Kiaa0930 KIAA0930 homolog in Rattus norvegicus

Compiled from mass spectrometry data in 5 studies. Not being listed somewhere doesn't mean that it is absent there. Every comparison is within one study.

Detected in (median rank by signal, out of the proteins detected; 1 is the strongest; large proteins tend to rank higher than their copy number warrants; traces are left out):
- trigeminal ganglion	rank 1100 of 4800 (1 study)
- cerebellar white matter	rank 2900 of 4900 (1 study)
- INS-1E cells	rank 4500 of 10000 (1 study)
- spinal cord	rank 3800 of 7100 (1 study)

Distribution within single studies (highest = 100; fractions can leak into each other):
- fractions of INS-1E cells: cytoplasm 100, nucleus 43, whole 42, membranes 31

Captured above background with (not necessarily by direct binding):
- wild-type 14-3-3 pull-down vs K49E mutant 14-3-3 pull-down, both with vehicle [GST-14-3-3 epsilon pull-downs from cortical neuron lysate of embryonic rats]: quantified only in WT vehicle (n=3)

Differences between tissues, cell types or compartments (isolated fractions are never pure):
- cytoplasm vs total lysate [Rattus norvegicus INS-1E cells]: 1.8-fold higher (n=3)
- membrane fraction vs total lysate [Rattus norvegicus INS-1E cells]: 1.6-fold lower (n=3)